Homo sapiens Kelch domain-containing protein 3 (KLHDC3)

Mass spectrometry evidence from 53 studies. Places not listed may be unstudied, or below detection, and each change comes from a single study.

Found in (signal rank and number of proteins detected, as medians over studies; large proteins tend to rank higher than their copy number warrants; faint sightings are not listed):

* skeletal muscle fibers	no. 1800 of 3200 (1 study)
* K562 cells	no. 3000 of 5800 (4 studies, 2500 to 4800)
* hESC-derived organoids	no. 3400 of 7200 (1 study)
* HL-60 cells	no. 2500 of 3800 (1 study)
* LNCaP cells	no. 4400 of 8800 (1 study)
* HEK293T cells	no. 4500 of 8500 (2 studies, 3500 to 5500)
* colorectal tumor	no. 5000 of 10000 (1 study)
* LS180 cells	no. 5400 of 11000 (1 study)
* Jurkat cells	no. 4700 of 7700 (1 study)
* SK-MEL-28 cells	no. 5600 of 11000 (1 study)
* PC-3 cells	no. 5200 of 9000 (1 study)
* HepG2 cells	no. 5000 of 8200 (1 study)
* HCT116 cells	no. 5400 of 9000 (3 studies, 3000 to 6300)
* OCI-Ly1 cells	no. 5200 of 7900 (1 study)
* iPSC-derived cardiomyocytes	no. 5500 of 8600 (2 studies, 3300 to 7600)
* 1321N1 cells	no. 6200 of 11000 (1 study)
* MDA-MB-231 cells	no. 5800 of 9300 (2 studies, 5500 to 6000)
* NCI-H2030 cells	no. 5300 of 7900 (1 study)
* HEK293 cells	no. 5400 of 8200 (5 studies, 4400 to 6500)
* U2OS cells	no. 5700 of 8700 (1 study)
* induced pluripotent stem cells	no. 5700 of 8800 (2 studies, 4800 to 6600)
* Huh7 cells	no. 6400 of 11000 (1 study)
* cultured cancer cells	no. 5700 of 8300 (1 study)
* MDA-MB-468 cells	no. 6700 of 11000 (1 study)
* NCI-H660 cells	no. 6300 of 9500 (1 study)
* Merkel cell carcinoma xenograft tumor (Homo sapiens with Mus musculus)	no. 6700 of 11000 (1 study)
* A375 cells	no. 6100 of 9000 (1 study)
* prostate cancer cells	no. 6400 of 9600 (1 study)
* lymphoma cell lines	no. 6300 of 9100 (1 study)

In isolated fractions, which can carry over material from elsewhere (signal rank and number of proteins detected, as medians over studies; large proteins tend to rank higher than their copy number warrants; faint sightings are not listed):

* Jurkat cells, extracellular vesicles	no. 880 of 3600 (1 study)

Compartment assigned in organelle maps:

* cytosol	U2OS cells, HEK293 cells
* cytosol, including cytoskeleton	HCC827 cells

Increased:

* human Calu-3 cells; SARS-CoV-2 infection (24 h) vs mock: 1.5x (n=3)
* human HEK293T cells; MLN4924 (2 µM, 24 h) vs DMSO: 3.5x (n=3)
* human induced pluripotent stem cells 201B7 vs human dermal fibroblasts HDF1388 in culture; iPSC 201B7 vs parental dermal fibroblasts: 3.3x (n=3)

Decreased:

* embryoid bodies differentiated from human H9 embryonic stem cells vs human H9 embryonic stem cells; embryoid body differentiation vs undifferentiated stem cells: 1.5x (n=3)
* human HEK293 cells; BI03058451 (1 µM, 24 h) vs DMSO: 2.1x (n=3)
* human HEK293 cells; cycloheximide (100 µg/ml, 24 h) vs DMSO: 2x (n=3)
* human HEK293 cells; CC-885 (1 µM, 24 h) vs DMSO: 2x (n=3)
* human HEK293 wild-type cells; hypoxia (1% O2, 1 week) vs normoxia (21% O2): 2.3x (n=3)
* proliferative early-passage human IMR90 lung fibroblasts; DMAG-17 (3 days) vs untreated: quantified only in untreated (n=3)
* human induced pluripotent stem cells differentiated into keratinocytes in culture; day 17 of differentiation vs day 0: 2.1x (n=5)
* human KOLF2.1J iPSCs differentiated into neurons in culture; day 10 of neuronal differentiation vs undifferentiated iPSCs: 1.9x (n=5)
* human Ff-I01 iPSCs differentiated into hepatocyte-like cells in 2D culture; day 4 of differentiation vs day 0 iPSCs: 2x (n=2)
* human Ff-I01 iPSCs differentiated into hepatocyte-like cells in 2D culture; day 7 of differentiation vs day 0 iPSCs: 1.7x (n=3)
* human Ff-I01 iPSCs differentiated into hepatocyte-like cells in 2D culture; day 9 of differentiation vs day 0 iPSCs: 1.7x (n=3)
* human Ff-I01 iPSCs differentiated into hepatocyte-like cells in 2D culture; day 11 of differentiation vs day 0 iPSCs: 2x (n=3); this study has 3 more such comparisons
* human LNCaP cells; compound T (48 h) vs DMSO: 2.9x (n=3)
* human MDA-MB-231 breast cancer cells; palbociclib (7 days) vs DMSO, in serum-containing medium: 1.4x (n=2)
* human MDA-MB-231 breast cancer cells; palbociclib (7 days) vs DMSO, serum-free medium for the last 24 h: 1.4x (n=3)
* human MM.1S multiple myeloma cells; E14 (1 µM, 18 h) vs DMSO: 2.4x (n=4)
* human NCI-H1944 lung adenocarcinoma cells; IFN-γ (48 h) vs no IFN-γ, both with negative control siRNA: 1.4x (n=3)
* human NCI-H660 cells; compound T (48 h) vs DMSO: 2.2x (n=3)
* human PaTu-8902 pancreatic cancer cells; 500 nM brequinar (7 days) vs DMSO: 2.1x (n=3)
* human PaTu-8902 pancreatic cancer cells; 5 uM brequinar (7 days) vs DMSO: 2.5x (n=3)
* in vitro differentiated human SGBS adipocytes; 10 µM TBBPA vs DMSO (8 days): 2.4x (n=4)
* in vitro differentiated human SGBS adipocytes; 10 µM TCBPA vs DMSO (8 days): 2x (n=4)

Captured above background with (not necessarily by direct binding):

* affinity enrichments from human HEK293 cell extracts; ubiquitin bait vs empty beads: quantified only in Ub (n=3)
* Strep-Tactin pull-downs from human HEK293T cell lysate; ubiquitin pull-down vs empty beads: 18x (n=3)
* Strep-Tactin pull-downs from human HEK293T whole cell extract; Strep-tagged ubiquitin pull-down vs empty beads: 5.6x (n=3)